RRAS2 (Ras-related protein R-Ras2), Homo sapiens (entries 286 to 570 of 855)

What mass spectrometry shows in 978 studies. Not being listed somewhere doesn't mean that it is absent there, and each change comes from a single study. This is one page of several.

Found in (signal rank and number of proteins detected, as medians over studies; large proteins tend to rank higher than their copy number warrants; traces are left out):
• MRC-5 cells (Homo sapiens with Simian adenovirus Y25 with Severe acute respiratory syndrome coronavirus 2)  rank 2400 of 5900 (1 study)
• CD8+ T cells  rank 1600 of 2500 (2 studies, 1300 to 1800)
• HCT-15 cells  rank 2400 of 5900 (2 studies, 2300 to 2500)
• esophagus  rank 2400 of 6000 (1 study)
• glioblastoma stem cells  rank 1700 of 2900 (2 studies, 1300 to 2100)
• luminal progenitor cells  rank 2400 of 5800 (1 study)
• ABC-1 cells  rank 1800 of 3300 (1 study)
• RPE1 cells  rank 1700 of 3000 (5 studies, 820 to 1900)
• bronchial epithelial cells  rank 1900 of 3700 (3 studies, 930 to 2400)
• skeletal muscle  rank 1700 of 2800 (8 studies, middle half 1300 to 1900)
• 451Lu cells  rank 2000 of 4000 (1 study)
• exocrine pancreas parenchyma  rank 2400 of 5900 (1 study)
• neural stem cells  rank 2900 of 8400 (2 studies, 2200 to 3700)
• LS180 cells  rank 3300 of 11000 (1 study)
• hTERT RPE-1 cells  rank 2800 of 7800 (2 studies, 1900 to 3800)
• Panc 10.05 cells  rank 2400 of 5500 (1 study)
• pericytes (Homo sapiens with Human immunodeficiency virus 1 with Severe acute respiratory syndrome coronavirus 2)  rank 2600 of 6500 (1 study)
• adrenal gland  rank 2400 of 5600 (2 studies, 1100 to 3700)
• PC-3 cells  rank 2700 of 6900 (7 studies, 2100 to 3500)
• cortical organoids  rank 2200 of 4900 (3 studies, 1800 to 2400)
• brain  rank 2200 of 4900 (4 studies, 1900 to 3600)
• lung endothelial cells  rank 3000 of 8500 (1 study)
• A549 cells  rank 2600 of 6400 (21 studies, middle half 1900 to 3100)
• iPSC-derived dopaminergic neurons  rank 3000 of 8800 (1 study)
• OE33 cells  rank 2200 of 4600 (2 studies)
• occipital cortex  rank 2000 of 3800 (1 study)
• OVCAR-3 cells  rank 3000 of 8700 (2 studies, 2800 to 3200)
• HEK293A cells  rank 2100 of 4400 (1 study)
• parietal cortex  rank 2000 of 3700 (1 study)
• neural stem cell spheroids  rank 1700 of 2600 (1 study)
• iPSC-derived midbrain dopaminergic neurons  rank 2700 of 6800 (2 studies, 1900 to 3500)
• HEK293 cells  rank 2700 of 6700 (36 studies, middle half 2100 to 3000)
• NCI-H838 cells  rank 1800 of 3100 (1 study)
• ovarian carcinoma  rank 2200 of 4400 (1 study)
• olfactory mucosa  rank 1900 of 3300 (1 study)
• medulla oblongata  rank 1800 of 2900 (1 study)
• temporal lobe  rank 2000 of 3800 (1 study)
• cultured cancer cells  rank 3000 of 8300 (1 study)
• urine  rank 1600 of 2300 (1 study)
• imBMEP-A cells  rank 2000 of 3500 (1 study)
• liver  rank 2300 of 4900 (15 studies, middle half 2000 to 2900)
• cardiac organoids  rank 2400 of 5100 (2 studies, 2100 to 2700)
• HCT116 cells  rank 2500 of 5700 (28 studies, middle half 1900 to 3000)
• fibroblasts (Homo sapiens with Murine respirovirus)  rank 2900 of 7300 (1 study)
• KM12 cells  rank 2500 of 5500 (2 studies, 1900 to 3100)
• differentiated neural progenitor cells  rank 2600 of 5900 (1 study)
• synovial membrane  rank 2800 of 7000 (1 study)
• MCF-7 cells  rank 2900 of 7200 (13 studies, middle half 2500 to 3300)
• Tig120 fibroblasts  rank 2000 of 3500 (1 study)
• RKO cells  rank 2600 of 5900 (7 studies, 2000 to 4000)
• MDA-MB-468 cells  rank 2800 of 6700 (3 studies, 2200 to 4400)
• right atrial appendage  rank 2100 of 3900 (1 study)
• QH cells  rank 2000 of 3500 (1 study)
• SW1710 cells  rank 1700 of 2500 (1 study)
• SNU-387 cells  rank 2700 of 6300 (2 studies, 2400 to 3100)
• SK-N-BE(2) cells (Homo sapiens with Human alphaherpesvirus 3)  rank 2600 of 5600 (1 study)
• prostate cancer cells  rank 3200 of 8400 (2 studies, 1800 to 4500)
• pericytes (Homo sapiens with Severe acute respiratory syndrome coronavirus 2)  rank 2800 of 6500 (1 study)
• pancreatic duct-like organoids  rank 2500 of 5200 (2 studies, 2200 to 2800)
• prefrontal cortex  rank 3200 of 8500 (1 study)
• RT-112 cells  rank 1800 of 2600 (1 study)
• HMy2.C1R cells  rank 3100 of 7700 (1 study)
• ACHN cells  rank 2000 of 3400 (1 study)
• jejunal enterocytes  rank 2700 of 6200 (1 study)
• lung tumor  rank 2500 of 5300 (2 studies, 1600 to 3500)
• brain organoids (Homo sapiens with Oropouche virus)  rank 2500 of 5200 (1 study)
• pancreatic cancer cells  rank 2800 of 6300 (3 studies, 2400 to 3800)
• endometrium  rank 2200 of 4000 (1 study)
• Calu-3 cells (Homo sapiens with Severe acute respiratory syndrome coronavirus 2)  rank 3000 of 7400 (3 studies, 2400 to 4300)
• C-28/I2 cells  rank 2200 of 3800 (1 study)
• bone marrow mesenchymal stem cells  rank 2200 of 4000 (3 studies, 1000 to 2900)
• iris  rank 1900 of 2800 (1 study)
• RH36 cells  rank 2300 of 4300 (1 study)
• colon  rank 2300 of 4400 (3 studies, 440 to 2800)
• cerebellum  rank 2200 of 3700 (4 studies, 1100 to 2400)
• osteosarcoma cells  rank 3000 of 7100 (1 study)
• BE(2)-C cells  rank 3100 of 7400 (1 study)
• A431/CCKBR cells  rank 2100 of 3500 (1 study)
• H1975 cells  rank 2000 of 3000 (1 study)
• primary hepatocytes  rank 2600 of 5400 (2 studies, 2000 to 3300)
• metastatic pancreatic ductal adenocarcinoma tumor  rank 3000 of 7000 (1 study)
• skin mast cells  rank 1900 of 2900 (1 study)
• iPSC-derived neural cells  rank 3300 of 8300 (1 study)
• A375 cells  rank 2800 of 6000 (8 studies, middle half 2500 to 4300)
• PNT1A cells  rank 2600 of 5300 (1 study)
• ileum  rank 2100 of 3500 (1 study)
• A673 cells  rank 2800 of 5900 (2 studies, 2400 to 3100)
• HepG2 cells  rank 3000 of 6700 (17 studies, middle half 2300 to 3300)
• LM3 cells  rank 2600 of 5300 (1 study)
• CD4+ T cells  rank 3200 of 7700 (2 studies, 1200 to 5200)
• WPMY-1 cells  rank 2000 of 3100 (1 study)
• giant cell tumor of bone cells  rank 3100 of 7000 (1 study)
• A549 cells (Homo sapiens with Severe acute respiratory syndrome coronavirus 2)  rank 2800 of 6000 (2 studies, 1500 to 4200)
• RPTEC/TERT1 cells  rank 2100 of 3300 (2 studies, 1600 to 2600)
• SW480 and SW620 cells  rank 2200 of 3700 (1 study)
• KM12L4a cells  rank 2800 of 5600 (1 study)
• DLD-1 cells  rank 2400 of 4200 (8 studies, middle half 2000 to 2700)
• HEK293T cells  rank 2800 of 6000 (26 studies, middle half 2300 to 3500)
• NB1 cells  rank 3400 of 8300 (2 studies, 2800 to 3900)
• frontal lobe  rank 2000 of 3000 (1 study)
• JeKo-1 cells  rank 2700 of 5500 (1 study)
• premotor cortex  rank 2200 of 3700 (1 study)
• QBI-293 cells  rank 3100 of 7000 (1 study)
• Huh7 xenograft tumor (Homo sapiens with Mus musculus)  rank 2500 of 4400 (1 study)
• Caco-2 cells (Homo sapiens with Severe acute respiratory syndrome coronavirus 2)  rank 2600 of 5100 (4 studies, 2000 to 2900)
• iPSC-derived astrocytes (Homo sapiens with JC polyomavirus)  rank 3200 of 7600 (1 study)
• pancreatic stroma  rank 2700 of 5300 (1 study)
• retinal pigment epithelium  rank 3100 of 7100 (1 study)
• intestinal organoid monolayers (Homo sapiens with microbial community)  rank 3000 of 6300 (1 study)
• SW1463 cells  rank 3500 of 8600 (1 study)
• craniopharyngioma  rank 2300 of 3600 (1 study)
• pancreas  rank 3000 of 6200 (3 studies, 2900 to 3700)
• frontal cortex  rank 2700 of 5300 (2 studies, 2400 to 3100)
• N/TERT keratinocytes  rank 2600 of 4700 (1 study)
• VCaP cells  rank 3000 of 6300 (2 studies)
• jejunal mucosa  rank 3000 of 6400 (1 study)
• GSC456 glioblastoma stem cells  rank 3200 of 7000 (1 study)
• A549 cells (Homo sapiens with Influenza A virus)  rank 3200 of 7100 (4 studies, 2700 to 3400)
• brainstem  rank 2400 of 4000 (1 study)
• OV81.2 cells  rank 3200 of 7200 (1 study)
• low-grade serous ovarian carcinoma cell lines  rank 2800 of 5500 (1 study)
• cerebral cortex  rank 2800 of 5500 (4 studies, 1500 to 4700)
• intracellular in epithelial cells (Pseudomonas aeruginosa with Homo sapiens)  rank 2500 of 4200 (1 study)
• Huh7 cells  rank 3200 of 7300 (10 studies, middle half 2800 to 4000)
• aortic valve  rank 2400 of 3800 (1 study)
• colon goblet cells  rank 3100 of 6800 (1 study)
• HSMM-C3 cells  rank 2500 of 4100 (1 study)
• SUM159PT cells  rank 3100 of 6400 (2 studies, 2100 to 4100)
• skin organoid epidermis  rank 3200 of 7100 (1 study)
• NT2-D1 cells  rank 2700 of 4800 (1 study)
• white matter  rank 2300 of 3600 (3 studies, 1400 to 2900)
• temporal cortex  rank 2800 of 5300 (1 study)
• Huh7 cells (Homo sapiens with Severe acute respiratory syndrome coronavirus 2)  rank 3400 of 7600 (1 study)
• LS174T cells  rank 2300 of 3500 (1 study)
• endothelial colony forming cells  rank 3600 of 8300 (1 study)
• bone marrow mesenchymal progenitor cells  rank 2300 of 3500 (1 study)
• K562 cells  rank 3200 of 6500 (14 studies, middle half 2600 to 3500)
• neural progenitor cells  rank 3400 of 7300 (3 studies, 580 to 3700)
• femoral artery  rank 2400 of 3600 (1 study)
• SCC13 cells  rank 2600 of 4400 (1 study)
• EGI-1 cells  rank 3000 of 5800 (1 study)
• HSB-2 cells  rank 2300 of 3300 (1 study)
• HCC1937 cells  rank 2500 of 4100 (1 study)
• Calu-3 cells  rank 3400 of 7400 (2 studies, 2500 to 4300)
• NALM-6 cells  rank 3600 of 8100 (1 study)
• activated CD4+ T cells  rank 2400 of 3400 (1 study)
• A549-ACE2 cells (Homo sapiens with Severe acute respiratory syndrome coronavirus 2)  rank 3000 of 5700 (3 studies, 1400 to 3300)
• PSN1 cells  rank 3800 of 8900 (1 study)
• diffuse intrinsic pontine glioma cells  rank 2500 of 3800 (1 study)
• 3D bone model  rank 2300 of 3300 (1 study)
• cervical squamous cell carcinoma cells  rank 3200 of 6300 (1 study)
• patient-derived tumoroids  rank 3300 of 6600 (1 study)
• A549-ACE2 cells  rank 3100 of 5700 (3 studies, 1400 to 3100)
• GP2d cells  rank 3200 of 6200 (1 study)
• TEX cells  rank 3400 of 6800 (1 study)
• MOLT-4 cells  rank 3200 of 6100 (1 study)
• Ewing sarcoma xenograft tumors (Homo sapiens with Mus musculus)  rank 3100 of 5600 (1 study)
• 293T cells  rank 3600 of 7600 (1 study)
• Merkel cell carcinoma xenograft tumor (Homo sapiens with Mus musculus)  rank 4300 of 11000 (1 study)
• ES-2 cells  rank 2900 of 4800 (1 study)
• BeWo b30 cells  rank 2600 of 4000 (1 study)
• DU145 cells  rank 3300 of 6200 (2 studies, 3100 to 3500)
• A549 cells (Homo sapiens with Human adenovirus C serotype 5)  rank 3100 of 5600 (1 study)
• oral squamous cell carcinoma  rank 2800 of 4600 (1 study)
• enteroids  rank 3300 of 6300 (1 study)
• A1847 cells  rank 2800 of 4400 (1 study)
• dental pulp stem cells  rank 2800 of 4400 (1 study)
• 1BR3-hTERT cells  rank 3600 of 7400 (1 study)
• NCI-H660 cells  rank 4100 of 9500 (1 study)
• 293T cells (Homo sapiens with Severe acute respiratory syndrome coronavirus 2)  rank 3700 of 7600 (1 study)
• WM239A cells  rank 3600 of 7200 (1 study)
• stem cell-derived cardiomyocyte aggregates  rank 2700 of 4000 (1 study)
• HFFF-TERT fibroblasts (Homo sapiens with Human betaherpesvirus 5)  rank 3600 of 7000 (2 studies, 2700 to 4400)
• breast tumor  rank 3500 of 6700 (1 study)
• carotid atherosclerotic plaque  rank 2900 of 4400 (1 study)
• Huh7 cells (Homo sapiens with SARS coronavirus)  rank 3400 of 6500 (1 study)
• H460 cells  rank 3500 of 6500 (1 study)
• SaOS-2 cells  rank 3600 of 7000 (1 study)
• fibroblasts (Homo sapiens with human cytomegalovirus)  rank 3500 of 6600 (1 study)
• iPSC-derived neuronal cells  rank 3800 of 7600 (1 study)
• A549-ACE2 cells (Homo sapiens with Severe acute respiratory syndrome-related coronavirus)  rank 3300 of 5700 (1 study)
• peripheral blood mononuclear cells  rank 3300 of 5900 (3 studies, 2400 to 3700)
• colon mucosa  rank 2800 of 4200 (1 study)
• organotypic epidermis  rank 3600 of 6700 (1 study)
• A549 cells (Homo sapiens with Simian adenovirus Y25 with Severe acute respiratory syndrome coronavirus 2)  rank 3500 of 6400 (1 study)
• OKF6/TERT1 cells  rank 2800 of 4100 (1 study)
• choroid plexus organoids  rank 3500 of 6300 (1 study)
• AGS cells  rank 3500 of 6500 (2 studies, 3500 to 3600)
• SK-MEL-28 cells  rank 4600 of 11000 (1 study)
• Ramos cells  rank 3000 of 4500 (3 studies, 1600 to 3600)
• high-grade glioma  rank 3000 of 4600 (1 study)
• SH-SY5Y cells  rank 4100 of 8400 (9 studies, middle half 3300 to 4300)
• A549 cells (Homo sapiens with Influenza B virus)  rank 3300 of 5300 (1 study)
• HUVEC-CS cells  rank 3400 of 5900 (1 study)
• BT-549 cells  rank 3100 of 4800 (3 studies, 1100 to 4100)
• BT-474 cells  rank 3900 of 7300 (2 studies, 3000 to 4700)
• HaCaT cells (Homo sapiens with Human alphaherpesvirus 1)  rank 3400 of 5800 (1 study)
• TT cells  rank 4100 of 8100 (1 study)
• HCCLM3 cells  rank 3500 of 5800 (1 study)
• urothelial cells (Homo sapiens with BK polyomavirus)  rank 4000 of 7500 (1 study)
• transplanted colon organoids  rank 3800 of 6700 (1 study)
• T2 cells  rank 3100 of 4700 (1 study)
• CD4+CCR6- T cells  rank 3200 of 5000 (1 study)
• HPAC cells  rank 3600 of 6100 (1 study)
• MD55A3 cells  rank 4000 of 7700 (1 study)
• medulloblastoma  rank 4000 of 7700 (2 studies, 3700 to 4400)
• colon organoids  rank 4000 of 7500 (1 study)
• T47D cells  rank 3200 of 4800 (3 studies, 2100 to 4800)
• 22Rv1 cells  rank 3600 of 6000 (5 studies, 2400 to 4000)
• NCI-H2030 cells  rank 3500 of 5600 (2 studies, 3200 to 3800)
• ovarian tumor  rank 4000 of 7300 (3 studies, 3300 to 4300)
• SK-N-BE(2) cells  rank 3800 of 6600 (2 studies, 2600 to 5000)
• MAST109 cells  rank 4400 of 8700 (1 study)
• KCNR cells  rank 4400 of 8700 (1 study)
• SNU-C5 cells (Homo sapiens with Escherichia coli)  rank 4500 of 9100 (1 study)
• urothelial cells  rank 4100 of 7500 (1 study)
• LS1034 cells  rank 4200 of 7900 (1 study)
• blastocyst  rank 3600 of 5800 (1 study)
• glioma stem cells  rank 4000 of 7000 (3 studies, 1500 to 4600)
• SNU-C5 cells  rank 4200 of 8000 (1 study)
• cancer cell lines  rank 4000 of 6900 (2 studies, 3000 to 4900)
• Mast97 cells  rank 4400 of 8700 (1 study)
• Jurkat cells  rank 4100 of 7500 (8 studies, middle half 3300 to 4400)
• K029A cells  rank 3900 of 6600 (1 study)
• mesenchymal stem cells  rank 3800 of 6300 (3 studies, 1500 to 3900)
• MCF7 and T47D cells  rank 4100 of 7400 (1 study)
• pleura  rank 3600 of 5500 (1 study)
• NCI-H929 cells  rank 4500 of 8500 (1 study)
• medulloblastoma tumor  rank 4400 of 8300 (1 study)
• ovarian clear cell carcinoma cells  rank 3800 of 6100 (1 study)
• COR-L24 cells  rank 4500 of 8500 (1 study)
• lentoid bodies  rank 4600 of 8700 (1 study)
• skin  rank 3600 of 5200 (1 study)
• testis  rank 3800 of 5700 (1 study)
• colorectal tumor  rank 4500 of 8000 (2 studies, 3500 to 5400)
• cultured breast cell line  rank 4200 of 6900 (1 study)
• DAOY cells  rank 4200 of 7000 (1 study)
• jejunal enteroids  rank 4100 of 6700 (1 study)
• H1299 cells  rank 4400 of 7500 (2 studies, 4000 to 4800)
• articular chondrocytes  rank 4300 of 7200 (1 study)
• intestinal epithelial cell monolayers  rank 3800 of 5500 (1 study)
• HFFF2 cells (Homo sapiens with Human betaherpesvirus 5)  rank 4200 of 6800 (1 study)
• H441 cells  rank 4400 of 7600 (1 study)
• JJN-3 cells  rank 4700 of 8400 (1 study)
• lymphoma cell lines  rank 4900 of 9100 (1 study)
• double-positive cells  rank 3900 of 5800 (1 study)
• SD-1 cells  rank 3900 of 5700 (1 study)
• EBC-1 cells  rank 4400 of 7100 (1 study)
• neurons  rank 4000 of 5800 (1 study)
• RC-K8 cells  rank 4700 of 7800 (1 study)
• MEG-01 cells  rank 4600 of 7300 (2 studies, 4400 to 4700)
• MM.1S cells  rank 4900 of 8300 (1 study)
• KBM-7 cells  rank 4700 of 7500 (1 study)
• HEK293 Flp-In cells  rank 5100 of 8400 (1 study)
• melanoma  rank 4800 of 7300 (1 study)
• hESC-derived organoids  rank 4700 of 7200 (1 study)
• pancreatic neuroendocrine neoplasm  rank 4700 of 7000 (1 study)
• Ewing sarcoma cells  rank 4900 of 7300 (1 study)
• Huh7 cells (Homo sapiens with MERS coronavirus)  rank 4700 of 6900 (1 study)
• SK-MEL-2 cells  rank 5200 of 8000 (1 study)
• mammary xenograft tumor (Homo sapiens with Mus musculus)  rank 5300 of 8100 (1 study)
• liver metastasis  rank 4900 of 7000 (1 study)
• OCI-Ly1 cells  rank 5400 of 7900 (1 study)
• SEM cells  rank 5500 of 8100 (1 study)

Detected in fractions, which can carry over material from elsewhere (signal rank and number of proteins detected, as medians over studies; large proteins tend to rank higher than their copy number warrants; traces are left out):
• ARPE-19 cells, early endosomes  rank 25 of 2600 (1 study)
• ARPE-19 cells, extracellular vesicles  rank 49 of 1700 (1 study)
• ARPE-19 cells, late endosomes  rank 68 of 2400 (1 study)
• LAPC-4 cells, extracellular vesicles  rank 170 of 5600 (1 study)
• HIPEC cells, extracellular vesicles  rank 110 of 2200 (1 study)
• HIPEC cells, extracellular vesicles (Homo sapiens with Human betaherpesvirus 5)  rank 120 of 2300 (1 study)
• Huh7 cells, polysomes (Homo sapiens with Dengue virus)  rank 97 of 880 (1 study)
• PANC-1 cells, extracellular vesicles  rank 200 of 2500 (1 study)
• SHEP21N cells, membranes  rank 250 of 3200 (1 study)
• vascular smooth muscle cells, extracellular vesicles  rank 340 of 3900 (1 study)
• A549 cells, early endosomes (Homo sapiens with Influenza A virus)  rank 490 of 7400 (1 study)
• breast adipose tissue, extracellular vesicles  rank 290 of 2300 (1 study)
• cardiac progenitor cells, extracellular vesicles  rank 220 of 1300 (1 study)
• A549 cells, late endosomes (Homo sapiens with Influenza A virus)  rank 540 of 7200 (1 study)
• H1299 cells, extracellular vesicles  rank 160 of 640 (1 study)
• HT-29 cells, extracellular vesicles  rank 330 of 2300 (1 study)
• 786-O cells, extracellular vesicles  rank 180 of 690 (1 study)
• glioblastoma cells, mitochondria-associated membranes  rank 600 of 7500 (1 study)
• MCF10A cells, extracellular vesicles  rank 280 of 1500 (2 studies, 260 to 300)
• MDA-MB-231 cells, extracellular vesicles  rank 310 of 1900 (4 studies, 160 to 440)
• fibroblasts, mitochondria-enriched membranes  rank 400 of 3100 (1 study)